Proteins in formalin-fixed paraffin-embedded human colorectal adenomas and normal colonic mucosa (rows 1–332 of 4316)

Archived formalin-fixed, paraffin-embedded colon tissue was macrodissected, deparaffinized and extracted for label-free proteomics. Samples include the three main types of colorectal adenoma (conventional, sessile serrated and traditional serrated) together with normal colonic mucosa, all pooled here. Traditional serrated adenomas are the least understood of these precursor lesions of colorectal cancer.

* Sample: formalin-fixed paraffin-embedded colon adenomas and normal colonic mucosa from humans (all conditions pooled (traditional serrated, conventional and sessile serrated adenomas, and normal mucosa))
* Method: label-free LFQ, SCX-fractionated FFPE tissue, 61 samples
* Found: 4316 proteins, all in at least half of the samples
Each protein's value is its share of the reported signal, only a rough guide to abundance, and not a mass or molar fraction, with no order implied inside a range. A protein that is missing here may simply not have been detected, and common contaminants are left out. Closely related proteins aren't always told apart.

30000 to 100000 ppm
gene,protein id,name
ACTB,P60709,"Actin, cytoplasmic 1"
ALB,P02768,Albumin
HBB,P68871,Hemoglobin subunit beta

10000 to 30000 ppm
id,accession,protein name
ANXA2/ANXA2P2,P07355,Annexin A2
B4DE59,B4DE59,"cDNA FLJ60424, highly similar to Junction plakoglobin"
H2BC5,P58876,Histone H2B type 1-D
H4C1,P62805,Histone H4
HBA1,P69905,Hemoglobin subunit alpha
KRT8,P05787,"Keratin, type II cytoskeletal 8"
VIM,P08670,Vimentin

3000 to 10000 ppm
symbol,accession,description
ACTA2,P62736,"Actin, aortic smooth muscle"
ACTN4,O43707,Alpha-actinin-4
AGR2,O95994,Anterior gradient protein 2 homolog
AHNAK,Q09666,Neuroblast differentiation-associated protein AHNAK
ALDOA,P04075,Fructose-bisphosphate aldolase A
ATP1A1,P05023,Sodium/potassium-transporting ATPase subunit alpha-1
ATP5F1A,P25705,"ATP synthase F(1) complex subunit alpha, mitochondrial"
ATP5F1B,P06576,"ATP synthase F(1) complex subunit beta, mitochondrial"
COL6A3,P12111,Collagen alpha-3(VI) chain
EEF1A1,P68104,Elongation factor 1-alpha 1
ENO1,P06733,Alpha-enolase
FABP1,P07148,"Fatty acid-binding protein, liver"
FCGBP,Q9Y6R7,IgGFc-binding protein
FLNA,P21333,Filamin-A
FLNB,O75369,Filamin-B
GAPDH,P04406,Glyceraldehyde-3-phosphate dehydrogenase
H1-4,P10412,Histone H1.4
H2AC14/H2AC12/H2AJ/…,Q99878,Histone H2A type 1-J
H3-3A/H3-4,P84243,Histone H3.3
H3-7,Q5TEC6,Histone H3-7
HSP90AB1,P08238,Heat shock protein HSP 90-beta
HSP90B1,P14625,Endoplasmin
HSPA5,P11021,Endoplasmic reticulum chaperone BiP
HSPA8,P11142,Heat shock cognate 71 kDa protein
HSPD1,P10809,"60 kDa heat shock protein, mitochondrial"
KRT18,P05783,"Keratin, type I cytoskeletal 18"
KRT20,P35900,"Keratin, type I cytoskeletal 20"
LGALS4,P56470,Galectin-4
LMNA,P02545,Prelamin-A/C
MYH9,P35579,Myosin-9
PDIA3,P30101,Protein disulfide-isomerase A3
PFN1,P07737,Profilin-1
PKM,P14618,Pyruvate kinase PKM
PLEC,Q15149,Plectin
PPIA,P62937,Peptidyl-prolyl cis-trans isomerase A
RPS3,P23396,Small ribosomal subunit protein uS3
S100A6,P06703,Protein S100-A6
TUBA1B,P68363,Tubulin alpha-1B chain
TUBB4B,P68371,Tubulin beta-4B chain

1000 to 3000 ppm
symbol,protein id,protein
ACO2,Q99798,"Aconitate hydratase, mitochondrial"
ALDH2,P05091,"Aldehyde dehydrogenase, mitochondrial"
ANXA1,P04083,Annexin A1
ANXA4,P09525,Annexin A4
ANXA5,P08758,Annexin A5
ANXA6,P08133,Annexin A6
APOA1,P02647,Apolipoprotein A-I
ARF1/ARF3,P84077,ADP-ribosylation factor 1
B7Z992,B7Z992,Gelsolin
CA1,P00915,Carbonic anhydrase 1
CA2,P00918,Carbonic anhydrase 2
CALM3,B4DJ51,Calmodulin
CDH17,Q12864,Cadherin-17
CFL1,P23528,Cofilin-1
CKB,P12277,Creatine kinase B-type
CLCA1,A8K7I4,Calcium-activated chloride channel regulator 1
CLTC,Q00610,Clathrin heavy chain 1
COL1A1,D3DTX7,
COL1A1,P02452,Collagen alpha-1(I) chain
COL1A2,P08123,Collagen alpha-2(I) chain
COL6A1,P12109,Collagen alpha-1(VI) chain
COL6A2,P12110,Collagen alpha-2(VI) chain
COX2,Q8HNR6,Cytochrome c oxidase subunit 2
DES,P17661,Desmin
DYNC1H1,Q14204,Cytoplasmic dynein 1 heavy chain 1
EEF2,P13639,Elongation factor 2
EIF4A1,P60842,Eukaryotic initiation factor 4A-I
H1-0,P07305,Histone H1.0
H1-5,P16401,Histone H1.5
HADHA,P40939,"Trifunctional enzyme subunit alpha, mitochondrial"
HBD,P02042,Hemoglobin subunit delta
HMGCS2,P54868,"Hydroxymethylglutaryl-CoA synthase, mitochondrial"
HNRNPA2B1,P22626,Heterogeneous nuclear ribonucleoproteins A2/B1
HNRNPC,G3V4C1,Heterogeneous nuclear ribonucleoprotein C
HNRNPK,P61978,Heterogeneous nuclear ribonucleoprotein K
HNRNPU,Q00839,Heterogeneous nuclear ribonucleoprotein U
HSP90AA1,P07900,Heat shock protein HSP 90-alpha
HSPA1B/HSPA1A,P0DMV9,Heat shock 70 kDa protein 1B
HSPA9,P38646,"Stress-70 protein, mitochondrial"
HSPB1,P04792,Heat shock protein beta-1
HSPE1,P61604,"10 kDa heat shock protein, mitochondrial"
IDH2,P48735,"Isocitrate dehydrogenase [NADP], mitochondrial"
IGHG1,V9HW68,
IGK@,Q6PIL8,IGK@ protein
IGLC3/IGLC2,P0DOY3,Immunoglobulin lambda constant 3
IQGAP1,P46940,Ras GTPase-activating-like protein IQGAP1
KRT19,P08727,"Keratin, type I cytoskeletal 19"
LDHA,P00338,L-lactate dehydrogenase A chain
LDHB,P07195,L-lactate dehydrogenase B chain
LGALS3,P17931,Galectin-3
LMNB1,P20700,Lamin-B1
LRPPRC,P42704,"Leucine-rich PPR motif-containing protein, mitochondrial"
MDH2,P40926,"Malate dehydrogenase, mitochondrial"
MSN,P26038,Moesin
MUC2,A0A0G2JR65,"Mucin 2, oligomeric mucus/gel-forming"
MVP,Q14764,Major vault protein
MYH11,P35749,Myosin-11
MYH14,Q7Z406,Myosin-14
MYL12B,O14950,Myosin regulatory light chain 12B
MYL6,G3V1V0,Myosin light chain 6
NCL,P19338,Nucleolin
NPM1,P06748,Nucleophosmin
P4HB,P07237,Protein disulfide-isomerase
PDIA4,P13667,Protein disulfide-isomerase A4
PDIA6,Q15084,Protein disulfide-isomerase A6
PGK1,P00558,Phosphoglycerate kinase 1
PPIB,P23284,Peptidyl-prolyl cis-trans isomerase B
PRDX1,Q06830,Peroxiredoxin-1
PRDX2,P32119,Peroxiredoxin-2
PRDX5,P30044,"Peroxiredoxin-5, mitochondrial"
PRDX6,P30041,Peroxiredoxin-6
PYGB,P11216,"Glycogen phosphorylase, brain form"
Q96K68,Q96K68,"cDNA FLJ14473 fis, clone MAMMA1001080, highly similar to Homo sapiens SNC73 protein (SNC73) mRNA"
RPL6,Q02878,Large ribosomal subunit protein eL6
RPL7,P18124,Large ribosomal subunit protein uL30
RPL7A,P62424,Large ribosomal subunit protein eL8
RPN1,P04843,Dolichyl-diphosphooligosaccharide--protein glycosyltransferase subunit 1
RPS2,P15880,Small ribosomal subunit protein uS5
RPS27A,P62979,Ubiquitin-ribosomal protein eS31 fusion protein
RPS3A,P61247,Small ribosomal subunit protein eS1
RPS9,P46781,Small ribosomal subunit protein uS4
RPSA,P08865,Small ribosomal subunit protein uS2
RRBP1,Q9P2E9,Ribosome-binding protein 1
S100A11,P31949,Protein S100-A11
SELENBP1,Q13228,Methanethiol oxidase
SLC25A5,P05141,ADP/ATP translocase 2
SPTAN1,Q13813,"Spectrin alpha chain, non-erythrocytic 1"
SPTBN1,Q01082,"Spectrin beta chain, non-erythrocytic 1"
TAGLN,Q01995,Transgelin
TAGLN2,P37802,Transgelin-2
TKT,P29401,Transketolase
TLN1,Q9Y490,Talin-1
TPI1,P60174,Triosephosphate isomerase
TPM1,Q6ZN40,Tropomyosin 1
TPM3,A0A087WWU8,Tropomyosin 3
TUFM,P49411,"Elongation factor Tu, mitochondrial"
TXN,P10599,Thioredoxin
VCL,P18206,Vinculin
VCP,P55072,Transitional endoplasmic reticulum ATPase
VIL1,P09327,Villin-1
YWHAE,P62258,14-3-3 protein epsilon
YWHAZ,P63104,14-3-3 protein zeta/delta

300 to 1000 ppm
gene name,accession,protein
A2M,P01023,Alpha-2-macroglobulin
ACAA2,P42765,"3-ketoacyl-CoA thiolase, mitochondrial"
ACADVL,P49748,"Very long-chain specific acyl-CoA dehydrogenase, mitochondrial"
ACAT1,P24752,"Acetyl-CoA acetyltransferase, mitochondrial"
ACTBL2,Q562R1,Beta-actin-like protein 2
ACTN1,P12814,Alpha-actinin-1
ACTR3,P61158,Actin-related protein 3
ADH1C,P00326,Alcohol dehydrogenase 1C
AHCY,P23526,Adenosylhomocysteinase
ARF4,P18085,ADP-ribosylation factor 4
ARPC2,O15144,Actin-related protein 2/3 complex subunit 2
ARPC4,P59998,Actin-related protein 2/3 complex subunit 4
ATP2A2,P16615,Sarcoplasmic/endoplasmic reticulum calcium ATPase 2
ATP5F1D,P30049,"ATP synthase F(1) complex subunit delta, mitochondrial"
B4DVJ0,B4DVJ0,Glucose-6-phosphate isomerase
C3,P01024,Complement C3
CALD1,Q05682,Caldesmon
CALR,P27797,Calreticulin
CANX,P27824,Calnexin
CAP1,Q01518,Adenylyl cyclase-associated protein 1
CAPG,P40121,Macrophage-capping protein
CAPN1,P07384,Calpain-1 catalytic subunit
CAPZB,P47756,F-actin-capping protein subunit beta
CAT,P04040,Catalase
CAVIN2,O95810,Caveolae-associated protein 2
CCT2,P78371,T-complex protein 1 subunit beta
CCT3,P49368,T-complex protein 1 subunit gamma
CCT4,P50991,T-complex protein 1 subunit delta
CCT5,P48643,T-complex protein 1 subunit epsilon
CCT6A,P40227,T-complex protein 1 subunit zeta
CCT8,P50990,T-complex protein 1 subunit theta
CDH1,P12830,Cadherin-1
CKAP4,Q07065,Cytoskeleton-associated protein 4
CKMT1A,P12532,"Creatine kinase U-type, mitochondrial"
CLIC1,O00299,Chloride intracellular channel protein 1
CNDP2,Q96KP4,Cytosolic non-specific dipeptidase
COL14A1,Q05707,Collagen alpha-1(XIV) chain
COPA,P53621,Coatomer subunit alpha
COQ6,Q9Y2Z9,"Ubiquinone biosynthesis monooxygenase COQ6, mitochondrial"
CORO1A,P31146,Coronin-1A
COX4I1,P13073,"Cytochrome c oxidase subunit 4 isoform 1, mitochondrial"
COX5A,P20674,"Cytochrome c oxidase subunit 5A, mitochondrial"
COX5B,P10606,"Cytochrome c oxidase subunit 5B, mitochondrial"
CS,O75390,"Citrate synthase, mitochondrial"
CSE1L,P55060,Exportin-2
CTNNA1,P35221,Catenin alpha-1
CTNNB1,P35222,Catenin beta-1
CTNND1,O60716,Catenin delta-1
CTSD,P07339,Cathepsin D
DDX17,Q92841,Probable ATP-dependent RNA helicase DDX17
DDX39B,Q13838,Spliceosome RNA helicase DDX39B
DHX9,Q08211,ATP-dependent RNA helicase A
DSP,P15924,Desmoplakin
EEF1G,P26641,Elongation factor 1-gamma
EIF4G1,Q04637,Eukaryotic translation initiation factor 4 gamma 1
EIF5A/EIF5AL1,P63241,Eukaryotic translation initiation factor 5A-1
EPB41L2,O43491,Band 4.1-like protein 2
EPX,P11678,Eosinophil peroxidase
ETFA,P13804,"Electron transfer flavoprotein subunit alpha, mitochondrial"
ETFB,P38117,Electron transfer flavoprotein subunit beta
ETHE1,O95571,"Persulfide dioxygenase ETHE1, mitochondrial"
EZR,P15311,Ezrin
FASN,P49327,Fatty acid synthase
FBN1,P35555,Fibrillin-1
FGA,P02671,Fibrinogen alpha chain
FGB,P02675,Fibrinogen beta chain
FGG,P02679,Fibrinogen gamma chain
GANAB,Q14697,Neutral alpha-glucosidase AB
GDI2,P50395,Rab GDP dissociation inhibitor beta
GFPT1,Q06210,Glutamine--fructose-6-phosphate aminotransferase [isomerizing] 1
GLUD1,P00367,"Glutamate dehydrogenase 1, mitochondrial"
GMDS,O60547,"GDP-mannose 4,6 dehydratase"
GOT2,P00505,"Aspartate aminotransferase, mitochondrial"
GSTP1,P09211,Glutathione S-transferase P
H2AZ2/H2AZ1,Q71UI9,Histone H2A.V
HADHB,P55084,"Trifunctional enzyme subunit beta, mitochondrial"
HDLBP,Q00341,Vigilin
HK1,P19367,Hexokinase-1
HMGB1/HMGB1P1,P09429,High mobility group protein B1
HNRNPA1,P09651,Heterogeneous nuclear ribonucleoprotein A1
HNRNPM,P52272,Heterogeneous nuclear ribonucleoprotein M
HNRNPR,O43390,Heterogeneous nuclear ribonucleoprotein R
HNRPA3,B4DDB6,Heterogeneous nuclear ribonucleoprotein A3
HSD17B4,P51659,Peroxisomal multifunctional enzyme type 2
HSPA6,P17066,Heat shock 70 kDa protein 6
HSPG2,P98160,Basement membrane-specific heparan sulfate proteoglycan core protein
HYOU1,Q9Y4L1,Hypoxia up-regulated protein 1
IDH1,O75874,Isocitrate dehydrogenase [NADP] cytoplasmic
IMMT,Q16891,MICOS complex subunit MIC60
LASP1,Q14847,LIM and SH3 domain protein 1
LCP1,P13796,Plastin-2
LIMA1,Q9UHB6,LIM domain and actin-binding protein 1
LMNB2,Q03252,Lamin-B2
LUM,P51884,Lumican
MACROH2A1,O75367,Core histone macro-H2A.1
MAP4,P27816,Microtubule-associated protein 4
MARCKS,P29966,Myristoylated alanine-rich C-kinase substrate
MDH1,P40925,"Malate dehydrogenase, cytoplasmic"
MKI67,P46013,Proliferation marker protein Ki-67
MTHFD1,P11586,"C-1-tetrahydrofolate synthase, cytoplasmic"
MYO1D,O94832,Unconventional myosin-Id
NME2,P22392,Nucleoside diphosphate kinase B
OGN,P20774,Mimecan
PARK7,Q99497,Parkinson disease protein 7
PCBP1,Q15365,Poly(rC)-binding protein 1
PDCD6IP,Q8WUM4,Programmed cell death 6-interacting protein
PEBP1,P30086,Phosphatidylethanolamine-binding protein 1
PHB1,P35232,Prohibitin 1
PHB2,Q99623,Prohibitin-2
PIGR,P01833,Polymeric immunoglobulin receptor
PLS1,Q14651,Plastin-1
PRDX3,P30048,"Thioredoxin-dependent peroxide reductase, mitochondrial"
PRKCSH,P14314,Glucosidase 2 subunit beta
PRKDC,P78527,DNA-dependent protein kinase catalytic subunit
PSME1,Q06323,Proteasome activator complex subunit 1
PSME2,Q9UL46,Proteasome activator complex subunit 2
PTMA,P06454,Prothymosin alpha
RAB11B,Q15907,Ras-related protein Rab-11B
RAB1A,P62820,Ras-related protein Rab-1A
RAB7A,P51149,Ras-related protein Rab-7a
RACK1,P63244,Small ribosomal subunit protein RACK1
RALGAPA2,Q2PPJ7,Ral GTPase-activating protein subunit alpha-2
RAN,P62826,GTP-binding nuclear protein Ran
RNASE3,P12724,Eosinophil cationic protein
RPL10A,P62906,Large ribosomal subunit protein uL1
RPL11,P62913,Large ribosomal subunit protein uL5
RPL13,P26373,Large ribosomal subunit protein eL13
RPL18,Q07020,Large ribosomal subunit protein eL18
RPL22,K7ERI7,Large ribosomal subunit protein eL22
RPL23,P62829,Large ribosomal subunit protein uL14
RPL23A,P62750,Large ribosomal subunit protein uL23
RPL26,P61254,Large ribosomal subunit protein uL24
RPL28,P46779,Large ribosomal subunit protein eL28
RPL29,P47914,Large ribosomal subunit protein eL29
RPL3,P39023,Large ribosomal subunit protein uL3
RPL31,P62899,Large ribosomal subunit protein eL31
RPL4,P36578,Large ribosomal subunit protein uL4
RPL8,P62917,Large ribosomal subunit protein uL2
RPLP0,P05388,Large ribosomal subunit protein uL10
RPLP2,P05387,Large ribosomal subunit protein P2
RPS11,P62280,Small ribosomal subunit protein uS17
RPS13,P62277,Small ribosomal subunit protein uS15
RPS14,P62263,Small ribosomal subunit protein uS11
RPS16,P62249,Small ribosomal subunit protein uS9
RPS18,P62269,Small ribosomal subunit protein uS13
RPS19,P39019,Small ribosomal subunit protein eS19
RPS20,P60866,Small ribosomal subunit protein uS10
RPS25,P62851,Small ribosomal subunit protein eS25
RPS4X,P62701,"Small ribosomal subunit protein eS4, X isoform"
RPS6,P62753,Small ribosomal subunit protein eS6
RPS7,P62081,Small ribosomal subunit protein eS7
RPS8,P62241,Small ribosomal subunit protein eS8
S100A10,P60903,Protein S100-A10
S100A4,P26447,Protein S100-A4
S100P,P25815,Protein S100-P
SERBP1,Q8NC51,SERPINE1 mRNA-binding protein 1
SERPINA1,A0A0G2JRN3,Serpin family A member 1
SERPINB1,P30740,Leukocyte elastase inhibitor
SFN,P31947,14-3-3 protein sigma
SFPQ,P23246,"Splicing factor, proline- and glutamine-rich"
SND1,Q7KZF4,Staphylococcal nuclease domain-containing protein 1
SQOR,Q9Y6N5,"Sulfide:quinone oxidoreductase, mitochondrial"
SRI,P30626,Sorcin
SRSF1,Q07955,Serine/arginine-rich splicing factor 1
SUCLG2,Q96I99,"Succinate--CoA ligase [GDP-forming] subunit beta, mitochondrial"
TALDO1,P37837,Transaldolase
TCP1,P17987,T-complex protein 1 subunit alpha
TF,P02787,Serotransferrin
TPSAB1/TPSB2,Q15661,Tryptase alpha/beta-1
TST,Q16762,Thiosulfate sulfurtransferase
TUBB,P07437,Tubulin beta chain
TXNDC5,Q8NBS9,Thioredoxin domain-containing protein 5
UBA1,P22314,Ubiquitin-like modifier-activating enzyme 1
UGDH,O60701,UDP-glucose 6-dehydrogenase
UQCRC1,P31930,"Cytochrome b-c1 complex subunit 1, mitochondrial"
UQCRC2,P22695,"Cytochrome b-c1 complex subunit 2, mitochondrial"
VDAC1,P21796,Non-selective voltage-gated ion channel VDAC1
WDR1,Q53GN4,WD repeat-containing protein 1
XRCC5,P13010,X-ray repair cross-complementing protein 5
XRCC6,P12956,X-ray repair cross-complementing protein 6
YWHAB,P31946,14-3-3 protein beta/alpha

The top of the list combines cytoskeletal and nuclear proteins (actin, histones, lamin A/C, vimentin) with intestinal epithelial markers such as keratins 8, 18, 19 and 20, galectin-4, AGR2, FCGBP and liver-type fatty acid-binding protein. Hemoglobin and albumin rank very high, reflecting blood retained in the tissue. Smooth muscle actin and collagen VI indicate that stroma and muscularis were included alongside epithelium.